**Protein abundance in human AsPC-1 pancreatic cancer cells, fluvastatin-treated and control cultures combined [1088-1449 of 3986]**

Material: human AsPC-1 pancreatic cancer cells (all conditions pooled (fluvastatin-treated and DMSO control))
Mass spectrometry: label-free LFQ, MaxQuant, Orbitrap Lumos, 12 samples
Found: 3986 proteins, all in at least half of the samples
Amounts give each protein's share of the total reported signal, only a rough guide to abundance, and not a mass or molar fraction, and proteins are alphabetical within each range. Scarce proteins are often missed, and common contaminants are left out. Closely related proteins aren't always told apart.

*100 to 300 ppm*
3-ketoacyl-CoA thiolase, peroxisomal (ACAA1) [P09110]; Apoptotic chromatin condensation inducer in the nucleus (ACIN1) [Q9UKV3]; Bcl-2-associated transcription factor 1 (BCLAF1) [Q9NYF8]; Cell division cycle 5-like protein (CDC5L) [Q99459]; C-terminal-binding protein 1 (CTBP1) [Q13363]; Aspartate--tRNA ligase, mitochondrial (DARS2) [Q6PI48]; Drebrin (DBN1) [Q16643]; Deoxyribose-phosphate aldolase (DERA) [Q9Y315]; Dynamin-1 (DNM1) [Q05193]; Eukaryotic translation initiation factor 3 subunit J (EIF3J) [O75822]; Peptidyl-prolyl cis-trans isomerase FKBP3 (FKBP3) [Q00688]; Ras GTPase-activating protein-binding protein 2 (G3BP2) [Q9UN86].
Glutamate--cysteine ligase catalytic subunit (GCLC) [P48506]; Guanine deaminase (GDA) [Q9Y2T3]; G-rich sequence factor 1 (GRSF1) [Q12849]; Inositol polyphosphate 1-phosphatase (INPP1) [P49441]; Galectin-3-binding protein (LGALS3BP) [Q08380]; Double-strand break repair protein MRE11 (MRE11) [P49959]; Mitochondrial carrier homolog 2 (MTCH2) [Q9Y6C9]; Diphosphomevalonate decarboxylase (MVD) [P53602]; MYG1 exonuclease (MYG1) [Q9HB07]; N-alpha-acetyltransferase 25, NatB auxiliary subunit (NAA25) [Q14CX7]; Condensin complex subunit 1 (NCAPD2) [Q15021]; NudC domain-containing protein 1 (NUDCD1) [Q96RS6].
Prolyl 4-hydroxylase subunit alpha-1 (P4HA1) [P13674]; DNA-directed RNA polymerase II subunit RPB2 (POLR2B) [P30876]; Protein phosphatase 1 regulatory subunit 7 (PPP1R7) [Q15435]; Peroxiredoxin-4 (PRDX4) [Q13162]; 5'-AMP-activated protein kinase catalytic subunit alpha-1 (PRKAA1) [Q13131]; Proteasome activator complex subunit 3 (PSME3) [P61289]; Pyrroline-5-carboxylate reductase 2 (PYCR2) [Q96C36]; Reticulocalbin-1 (RCN1) [Q15293]; Radixin (RDX) [P35241]; Regulation of nuclear pre-mRNA domain-containing protein 1B (RPRD1B) [Q9NQG5]; Small ribosomal subunit protein uS14 (RPS29) [P62273]; Ribosomal protein S6 kinase alpha-1 (RPS6KA1) [Q15418].
Sec1 family domain-containing protein 1 (SCFD1) [Q8WVM8]; Secernin-1 (SCRN1) [Q12765]; S-phase kinase-associated protein 1 (SKP1) [P63208]; Amino acid transporter heavy chain SLC3A2 (SLC3A2) [P08195]; U2 small nuclear ribonucleoprotein A' (SNRPA1) [P09661]; Sorting nexin-9 (SNX9) [Q9Y5X1]; E3 ubiquitin-protein ligase CHIP (STUB1) [Q9UNE7]; Thimet oligopeptidase (THOP1) [P52888]; Mitochondrial import receptor subunit TOM34 (TOMM34) [Q15785]; Tropomyosin alpha-4 chain (TPM4) [P67936]; Uveal autoantigen with coiled-coil domains and ankyrin repeats (UACA) [Q9BZF9]; Ubiquitin-fold modifier 1 (UFM1) [P61960].
Ubiquitin carboxyl-terminal hydrolase 15 (USP15) [Q9Y4E8].

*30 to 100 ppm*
APOBEC1 complementation factor (A1CF) [Q9NQ94]; Palmitoyl-protein thioesterase ABHD10, mitochondrial (ABHD10) [Q9NUJ1]; Abl interactor 1 (ABI1) [Q8IZP0]; Golgi resident protein GCP60 (ACBD3) [Q9H3P7]; Acyl-coenzyme A thioesterase 1 (ACOT1/ACOT2) [Q86TX2]; Acyl-coenzyme A thioesterase 9, mitochondrial (ACOT9) [Q9Y305]; Gamma-adducin (ADD3) [Q9UEY8]; Guanidino acid hydrolase, mitochondrial (AGMAT) [Q9BSE5]; Protein AHNAK2 (AHNAK2) [Q8IVF2]; Aldo-keto reductase family 1 member C2 (AKR1C2) [P52895]; Aldehyde dehydrogenase, dimeric NADP-preferring (ALDH3A1) [P30838]; AP-2 complex subunit beta (AP2B1) [P63010]; AP-2 complex subunit mu (AP2M1) [Q96CW1]; AP-3 complex subunit delta-1 (AP3D1) [O14617]; AP-3 complex subunit mu-1 (AP3M1) [Q9Y2T2].
Amyloid beta precursor like protein 2 (APLP2) [Q06481]; Arfaptin-1 (ARFIP1) [P53367]; Rho GTPase-activating protein 45 (ARHGAP45) [Q92619]; Rho guanine nucleotide exchange factor 2 (ARHGEF2) [Q92974]; ADP-ribosylation factor-like protein 1 (ARL1) [P40616]; ADP-ribosylation factor-like protein 6-interacting protein 1 (ARL6IP1) [Q15041]; Actin-related protein 2/3 complex subunit 1A (ARPC1A) [Q92747]; ATP synthase F(1) complex subunit delta, mitochondrial (ATP5F1D) [P30049]; ATP synthase peripheral stalk subunit d, mitochondrial (ATP5PD) [O75947]; Ataxin-10 (ATXN10) [Q9UBB4]; Ataxin-2-like protein (ATXN2L) [Q8WWM7]; Barrier-to-autointegration factor (BANF1) [O75531]; Dual E2 ubiquitin-conjugating enzyme/E3 ubiquitin-protein ligase BIRC6 (BIRC6) [Q9NR09]; Biliverdin reductase A (BLVRA) [P53004]; Ribosome biogenesis protein BOP1 (BOP1) [Q14137].
BRO1 domain-containing protein BROX (BROX) [Q5VW32]; Ester hydrolase C11orf54 (C11orf54) [Q9H0W9]; Calcium-binding protein 39 (CAB39) [Q9Y376]; F-actin-uncapping protein LRRC16A (CARMIL1) [Q5VZK9]; Cysteine--tRNA ligase, cytoplasmic (CARS1) [P49589]; Caspase-8 (CASP8) [Q14790]; Catalase (CAT) [P04040]; CD9 antigen (CD9) [P21926]; Cadherin-17 (CDH17) [Q12864]; CDKN2A-interacting protein (CDKN2AIP) [Q9NXV6]; Protein CDV3 homolog (CDV3) [Q9UKY7]; CUGBP Elav-like family member 1 (CELF1) [Q92879]; Centromere protein V (CENPV) [Q7Z7K6]; Centrosomal protein of 170 kDa (CEP170) [Q5SW79]; Cingulin (CGN) [Q9P2M7].
Methylosome subunit pICln (CLNS1A) [P54105]; CCR4-NOT transcription complex subunit 1 (CNOT1) [A5YKK6]; Bifunctional coenzyme A synthase (COASY) [Q13057]; Coatomer subunit gamma-2 (COPG2) [Q9UBF2]; COP9 signalosome complex subunit 3 (COPS3) [Q9UNS2]; COP9 signalosome complex subunit 5 (COPS5) [Q92905]; COP9 signalosome complex subunit 6 (COPS6) [Q7L5N1]; Cytochrome c oxidase subunit 4 isoform 1, mitochondrial (COX4I1) [P13073]; Serine/threonine-protein phosphatase CPPED1 (CPPED1) [Q9BRF8]; Cleavage and polyadenylation specificity factor subunit 2 (CPSF2) [Q9P2I0]; Carnitine O-palmitoyltransferase 1, liver isoform (CPT1A) [P50416]; Cysteine-rich protein 1 (CRIP1) [P50238]; Crk-like protein (CRKL) [P46109]; Cold shock domain-containing protein E1 (CSDE1) [O75534]; Cleavage stimulation factor subunit 2 (CSTF2) [P33240].
Lysosomal protective protein (CTSA) [P10619]; Cullin-3 (CUL3) [Q13618]; Cullin-4A (CUL4A) [Q13619]; NADH-cytochrome b5 reductase 2 (CYB5R2) [Q6BCY4]; Cytochrome c1, heme protein, mitochondrial (CYC1) [P08574]; Small ribosomal subunit protein mS29 (DAP3) [P51398]; m7GpppX diphosphatase (DCPS) [Q96C86]; dCTP pyrophosphatase 1 (DCTPP1) [Q9H773]; Probable ATP-dependent RNA helicase DDX23 (DDX23) [Q9BUQ8]; ATP-dependent RNA helicase DDX42 (DDX42) [Q86XP3]; Probable ATP-dependent RNA helicase DDX47 (DDX47) [Q9H0S4]; 2,4-dienoyl-CoA reductase [(3E)-enoyl-CoA-producing], mitochondrial (DECR1) [Q16698]; Density-regulated protein (DENR) [O43583]; Delta(24)-sterol reductase (DHCR24) [Q15392]; Dihydrofolate reductase (DHFR) [P00374].
Dehydrogenase/reductase SDR family member 9 (DHRS9) [Q9BPW9]; Diablo IAP-binding mitochondrial protein (DIABLO) [Q9NR28]; Disco-interacting protein 2 homolog B (DIP2B) [Q9P265]; DnaJ homolog subfamily A member 3, mitochondrial (DNAJA3) [Q96EY1]; DnaJ homolog subfamily C member 8 (DNAJC8) [O75937]; 5-hydroxymethyl-dUMP N-hydrolase (DNPH1) [O43598]; Dedicator of cytokinesis protein 5 (DOCK5) [Q9H7D0]; Dr1-associated corepressor (DRAP1) [Q14919]; Dystonin (DST) [Q03001]; Deoxyuridine 5'-triphosphate nucleotidohydrolase, mitochondrial (DUT) [P33316]; Cytoplasmic dynein 1 light intermediate chain 1 (DYNC1LI1) [Q9Y6G9]; Proteasome adapter and scaffold protein ECM29 (ECPAS) [Q5VYK3]; Enhancer of mRNA-decapping protein 4 (EDC4) [Q6P2E9]; Endothelial differentiation-related factor 1 (EDF1) [O60869]; Eukaryotic translation elongation factor 1 epsilon-1 (EEF1E1) [O43324].
Translation initiation factor eIF2B subunit alpha (EIF2B1) [Q14232]; Eukaryotic initiation factor 4A-II (EIF4A2) [Q14240]; Mitochondrial enolase superfamily member 1 (ENOSF1) [Q7L5Y1]; Alpha-endosulfine (ENSA) [O43768]; Epidermal growth factor receptor kinase substrate 8-like protein 3 (EPS8L3) [Q8TE67]; Endoplasmic reticulum resident protein 44 (ERP44) [Q9BS26]; Extended synaptotagmin-2 (ESYT2) [A0FGR8]; Protein NOXP20 (FAM114A1) [Q8IWE2]; Filamin-binding LIM protein 1 (FBLIM1) [Q8WUP2]; Four and a half LIM domains protein 2 (FHL2) [Q14192]; RNA-binding protein FXR1 (FXR1) [P51114]; Galactose mutarotase (GALM) [Q96C23]; GTPase-activating protein and VPS9 domain-containing protein 1 (GAPVD1) [Q14C86]; Glutamine amidotransferase-like class 1 domain-containing protein 3, mitochondrial (GATD3) [P0DPI2]; GTP cyclohydrolase 1 feedback regulatory protein (GCHFR) [P30047].
Gamma-glutamylcyclotransferase (GGCT) [O75223]; Glutaredoxin-1 (GLRX) [P35754]; Glucosamine 6-phosphate N-acetyltransferase (GNPNAT1) [Q96EK6]; Cell surface A33 antigen (GPA33) [Q99795]; Glycerol-3-phosphate dehydrogenase, mitochondrial (GPD2) [P43304]; COP9 signalosome complex subunit 1 (GPS1) [Q13098]; Growth factor receptor-bound protein 2 (GRB2) [P62993]; Glyoxylate reductase/hydroxypyruvate reductase (GRHPR) [Q9UBQ7]; General transcription factor IIF subunit 1 (GTF2F1) [P35269]; GTP-binding protein 4 (GTPBP4) [Q9BZE4]; Guanylate kinase (GUK1) [Q16774]; Histone H1.2 (H1-2) [P16403]; Histone acetyltransferase type B catalytic subunit (HAT1) [O14929]; Histone deacetylase 2 (HDAC2) [Q92769]; Haloacid dehalogenase-like hydrolase domain-containing 5 (HDHD5) [Q9BXW7].
Beta-hexosaminidase subunit beta (HEXB) [P07686]; Hepatocyte growth factor-regulated tyrosine kinase substrate (HGS) [O14964]; 3-hydroxyisobutyryl-CoA hydrolase, mitochondrial (HIBCH) [Q6NVY1]; Hexokinase-1 (HK1) [P19367]; High mobility group protein B3 (HMGB3) [O15347]; Hydroxymethylglutaryl-CoA synthase, cytoplasmic (HMGCS1) [Q01581]; Heat shock 70 kDa protein 4L (HSPA4L) [O95757]; Hsp70-binding protein 1 (HSPBP1) [Q9NZL4]; 17S U2 SnRNP complex component HTATSF1 (HTATSF1) [O43719]; Isocitrate dehydrogenase [NAD] subunit alpha, mitochondrial (IDH3A) [P50213]; Insulin-like growth factor 2 mRNA-binding protein 2 (IGF2BP2) [Q9Y6M1]; Scaffold protein ILK (ILK) [Q13418]; 2-hydroxyacyl-CoA lyase 2 (ILVBL) [A1L0T0]; MICOS complex subunit MIC60 (IMMT) [Q16891]; Inositol polyphosphate 4-phosphatase type II (INPP4B) [O15327].
Interferon regulatory factor 2-binding protein 2 (IRF2BP2) [Q7Z5L9]; Isochorismatase domain-containing protein 2 (ISOC2) [Q96AB3]; Inositol-tetrakisphosphate 1-kinase (ITPK1) [Q13572]; Inositol 1,4,5-trisphosphate-gated calcium channel ITPR3 (ITPR3) [Q14573]; Kinesin-like protein KIF13B (KIF13B) [Q9NQT8]; Kinesin-like protein KIF21A (KIF21A) [Q7Z4S6]; Chromosome-associated kinesin KIF4A (KIF4A) [O95239]; Kinesin light chain 1 (KLC1) [Q07866]; Importin subunit alpha-1 (KPNA2) [P52292]; Importin subunit alpha-7 (KPNA6) [O60684]; Delta(14)-sterol reductase LBR (LBR) [Q14739]; U6 snRNA-associated Sm-like protein LSm4 (LSM4) [Q9Y4Z0]; Luc7-like protein 3 (LUC7L3) [O95232]; ADP-ribose glycohydrolase MACROD1 (MACROD1) [Q9BQ69]; Protein mago nashi homolog (MAGOH) [P61326].
Muscleblind-like protein 1 (MBNL1) [Q9NR56]; Methionine aminopeptidase 1 (METAP1) [P53582]; Microsomal glutathione S-transferase 1 (MGST1) [P10620]; Glutathione S-transferase 3, mitochondrial (MGST3) [O14880]; Mitochondrial intermediate peptidase (MIPEP) [Q99797]; Large ribosomal subunit protein uL4m (MRPL4) [Q9BYD3]; Small ribosomal subunit protein mS35 (MRPS35) [P82673]; mRNA turnover protein 4 homolog (MRTO4) [Q9UKD2]; DNA mismatch repair protein Msh2 (MSH2) [P43246]; DNA mismatch repair protein Msh6 (MSH6) [P52701]; Cytochrome c oxidase subunit 2 (MT-CO2) [P00403]; Protein LYRIC (MTDH) [Q86UE4]; Unconventional myosin-Ib (MYO1B) [O43795]; Unconventional myosin-VI (MYO6) [Q9UM54]; N-alpha-acetyltransferase 10 (NAA10) [P41227].
N-alpha-acetyltransferase 50 (NAA50) [Q9GZZ1]; NEDD8-activating enzyme E1 regulatory subunit (NAE1) [Q13564]; Condensin complex subunit 2 (NCAPH) [Q15003]; Nuclear cap-binding protein subunit 1 (NCBP1) [Q09161]; Ubiquitin-like protein NEDD8 (NEDD8) [Q15843]; NHL repeat-containing protein 2 (NHLRC2) [Q8NBF2]; Protein NipSnap homolog 1 (NIPSNAP1) [Q9BPW8]; Notchless protein homolog 1 (NLE1) [Q9NVX2]; Neurolysin, mitochondrial (NLN) [Q9BYT8]; Glycylpeptide N-tetradecanoyltransferase 1 (NMT1) [P30419]; Nucleolar and coiled-body phosphoprotein 1 (NOLC1) [Q14978]; 28S rRNA (cytosine(4447)-C(5))-methyltransferase (NOP2) [P46087]; Nucleoplasmin-3 (NPM3) [O75607]; Nuclear receptor-binding protein (NRBP1) [Q9UHY1]; Vesicle-fusing ATPase (NSF) [P46459].
Cytosolic purine 5'-nucleotidase (NT5C2) [P49902]; Cytosolic Fe-S cluster assembly factor NUBP2 (NUBP2) [Q9Y5Y2]; Nuclear pore complex protein Nup93 (NUP93) [Q8N1F7]; Protein O-GlcNAcase (OGA) [O60502]; Opioid growth factor receptor (OGFR) [Q9NZT2]; UDP-N-acetylglucosamine--peptide N-acetylglucosaminyltransferase 110 kDa subunit (OGT) [O15294]; 5-oxoprolinase (OPLAH) [O14841]; Oxysterol-binding protein-related protein 3 (OSBPL3) [Q9H4L5]; Polyadenylate-binding protein 4 (PABPC4) [Q13310]; Polyadenylate-binding protein 2 (PABPN1) [Q86U42]; PALM2-AKAP2 fusion protein (PALM2AKAP2) [Q9Y2D5]; Bifunctional 3'-phosphoadenosine 5'-phosphosulfate synthase 1 (PAPSS1) [O43252]; Protein PBDC1 (PBDC1) [Q9BVG4]; Phosphoenolpyruvate carboxykinase [GTP], mitochondrial (PCK2) [Q16822]; Programmed cell death protein 10 (PDCD10) [Q9BUL8].
Protein RRP5 homolog (PDCD11) [Q14690]; Programmed cell death protein 5 (PDCD5) [O14737]; 2',5'-phosphodiesterase 12 (PDE12) [Q6L8Q7]; Pyruvate dehydrogenase E1 component subunit alpha, somatic form, mitochondrial (PDHA1) [P08559]; Prefoldin subunit 1 (PFDN1) [O60925]; Phosphopentomutase (PGM2) [Q96G03]; Peptidyl-prolyl cis-trans isomerase NIMA-interacting 4 (PIN4) [Q9Y237]; Phosphatidylinositol 5-phosphate 4-kinase type-2 gamma (PIP4K2C) [Q8TBX8]; Serine/threonine-protein kinase N2 (PKN2) [Q16513]; Pyridoxal phosphate homeostasis protein (PLPBP) [O94903]; Mitochondrial-processing peptidase subunit beta (PMPCB) [O75439]; Phosphomevalonate kinase (PMVK) [Q15126]; Pyridoxine-5'-phosphate oxidase (PNPO) [Q9NVS9]; Protein POF1B (POF1B) [Q8WVV4]; DNA-directed RNA polymerase I subunit RPA1 (POLR1A) [O95602].
DNA-directed RNA polymerase II subunit RPB1 (POLR2A) [P24928]; Protein phosphatase methylesterase 1 (PPME1) [Q9Y570]; Protein phosphatase 1 regulatory subunit 12A (PPP1R12A) [O14974]; Protein phosphatase 1 regulatory subunit 1B (PPP1R1B) [Q9UD71]; Protein phosphatase 3 catalytic subunit alpha (PPP3CA) [Q08209]; Serine/threonine-protein phosphatase 5 (PPP5C) [P53041]; Serine/threonine-protein phosphatase 6 catalytic subunit (PPP6C) [O00743]; Inactive tyrosine-protein kinase PRAG1 (PRAG1) [Q86YV5]; cAMP-dependent protein kinase type I-alpha regulatory subunit (PRKAR1A) [P10644]; Interferon-inducible double-stranded RNA-dependent protein kinase activator A (PRKRA) [O75569]; U4/U6 small nuclear ribonucleoprotein Prp31 (PRPF31) [Q8WWY3]; U4/U6 small nuclear ribonucleoprotein Prp4 (PRPF4) [O43172]; Prostaglandin E synthase 2 (PTGES2) [Q9H7Z7]; Prostaglandin reductase 1 (PTGR1) [Q14914]; Serine/threonine-protein phosphatase 2A activator (PTPA) [Q15257].
Tyrosine-protein phosphatase non-receptor type 1 (PTPN1) [P18031]; Tyrosine-protein phosphatase non-receptor type 12 (PTPN12) [Q05209]; Tyrosine-protein phosphatase non-receptor type 23 (PTPN23) [Q9H3S7]; Pseudouridylate synthase 7 homolog (PUS7) [Q96PZ0]; Apoptosis-associated speck-like protein containing a CARD (PYCARD) [Q9ULZ3]; Partner of Y14 and mago (PYM1) [Q9BRP8]; Nicotinate-nucleotide pyrophosphorylase [carboxylating] (QPRT) [Q15274]; Rab11 family-interacting protein 5 (RAB11FIP5) [Q9BXF6]; Ras-related protein Rab-21 (RAB21) [Q9UL25]; Rab3 GTPase-activating protein catalytic subunit (RAB3GAP1) [Q15042]; Double-strand-break repair protein rad21 homolog (RAD21) [O60216]; Ribonucleoprotein PTB-binding 1 (RAVER1) [Q8IY67]; RNA-binding protein 14 (RBM14) [Q96PK6]; RNA-binding protein 25 (RBM25) [P49756]; RNA-binding protein 47 (RBM47) [A0AV96].
RNA-binding protein 8A (RBM8A) [Q9Y5S9]; Regulator of chromosome condensation (RCC1) [P18754]; E3 ubiquitin-protein ligase RNF213 (RNF213) [Q63HN8]; RNA polymerase II-associated protein 3 (RPAP3) [Q9H6T3]; Ribulose-phosphate 3-epimerase (RPE) [Q96AT9]; Large ribosomal subunit protein eL34 (RPL34) [P49207]; Ribosomal protein eL42-like (RPL36AL/RPL36A) [Q969Q0]; Protein transport protein Sec16A (SEC16A) [O15027]; SEC23-interacting protein (SEC23IP) [Q9Y6Y8]; Septin-8 (SEPTIN8) [Q92599]; Splicing factor 3A subunit 2 (SF3A2) [Q15428]; SH3 domain-binding protein 1 (SH3BP1) [Q9Y3L3]; Endophilin-A2 (SH3GL1) [Q99961]; Superkiller complex protein 8 (SKIC8) [Q9GZS3]; Mitochondrial adenyl nucleotide antiporter SLC25A24 (SLC25A24) [Q6NUK1].
SAFB-like transcription modulator (SLTM) [Q9NWH9]; Mothers against decapentaplegic homolog 3 (SMAD3) [P84022]; SWI/SNF-related matrix-associated actin-dependent regulator of chromatin subfamily A member 4 (SMARCA4) [P51532]; SWI/SNF complex subunit SMARCC2 (SMARCC2) [Q8TAQ2]; U5 small nuclear ribonucleoprotein 40 kDa protein (SNRNP40) [Q96DI7]; U2 small nuclear ribonucleoprotein B'' (SNRPB2) [P08579]; U1 small nuclear ribonucleoprotein C (SNRPC) [P09234]; Small nuclear ribonucleoprotein F (SNRPF) [P62306]; Sorting nexin-1 (SNX1) [Q13596]; Sorting nexin-12 (SNX12) [Q9UMY4]; Sorting nexin-2 (SNX2) [O60749]; Sorbitol dehydrogenase (SORD) [Q00796]; Serine palmitoyltransferase 1 (SPTLC1) [O15269]; Signal recognition particle subunit SRP54 (SRP54) [P61011]; Signal recognition particle receptor subunit alpha (SRPRA) [P08240].
Stomatin-like protein 2, mitochondrial (STOML2) [Q9UJZ1]; Striatin (STRN) [O43815]; Syntaxin-binding protein 2 (STXBP2) [Q15833]; Succinate--CoA ligase [ADP-forming] subunit beta, mitochondrial (SUCLA2) [Q9P2R7]; Nesprin-1 (SYNE1) [Q8NF91]; Tax1-binding protein 3 (TAX1BP3) [O14907]; Tubulin-folding cofactor B (TBCB) [Q99426]; Tubulin-specific chaperone D (TBCD) [Q9BTW9]; Tubulin-specific chaperone E (TBCE) [Q15813]; F-box-like/WD repeat-containing protein TBL1XR1 (TBL1XR1) [Q9BZK7]; Transcription elongation regulator 1 (TCERG1) [O14776]; Protein TFG (TFG) [Q92734]; THO complex subunit 2 (THOC2) [Q8NI27]; Thyroid hormone receptor-associated protein 3 (THRAP3) [Q9Y2W1]; TIP41-like protein (TIPRL) [O75663].
Transmembrane emp24 domain-containing protein 7 (TMED7) [Q9Y3B3]; Thiol S-methyltransferase TMT1B (TMT1B) [Q6UX53]; Tensin-3 (TNS3) [Q68CZ2]; Tropomyosin alpha-1 chain (TPM1) [P09493]; Transformer-2 protein homolog beta (TRA2B) [P62995]; Cdc42-interacting protein 4 (TRIP10) [Q15642]; Thyroid receptor-interacting protein 11 (TRIP11) [Q15643]; Transformation/transcription domain-associated protein (TRRAP) [Q9Y4A5]; Pre-rRNA-processing protein TSR1 homolog (TSR1) [Q2NL82]; Tetratricopeptide repeat protein 38 (TTC38) [Q5R3I4]; Tubulin beta-6 chain (TUBB6) [Q9BUF5]; Thioredoxin domain-containing protein 12 (TXNDC12) [O95881]; U2 snRNP-associated SURP motif-containing protein (U2SURP) [O15042]; UDP-N-acetylhexosamine pyrophosphorylase (UAP1) [Q16222]; Ubiquitin-conjugating enzyme E2 C (UBE2C) [O00762].
Ubiquitin carboxyl-terminal hydrolase isozyme L5 (UCHL5) [Q9Y5K5]; Ubiquitin-fold modifier-conjugating enzyme 1 (UFC1) [Q9Y3C8]; Harmonin (USH1C) [Q9Y6N9]; Ubiquitin carboxyl-terminal hydrolase 10 (USP10) [Q14694]; Ubiquitin carboxyl-terminal hydrolase 39 (USP39) [Q53GS9]; Non-selective voltage-gated ion channel VDAC3 (VDAC3) [Q9Y277]; Pantetheinase (VNN1) [O95497]; WASH complex subunit 2A (WASHC2A) [Q641Q2]; WASH complex subunit 4 (WASHC4) [Q2M389]; tRNA (guanine-N(7)-)-methyltransferase non-catalytic subunit WDR4 (WDR4) [P57081]; WD repeat-containing protein 5 (WDR5) [P61964]; Centromere/kinetochore protein zw10 homolog (ZW10) [O43264]; Zyxin (ZYX) [Q15942].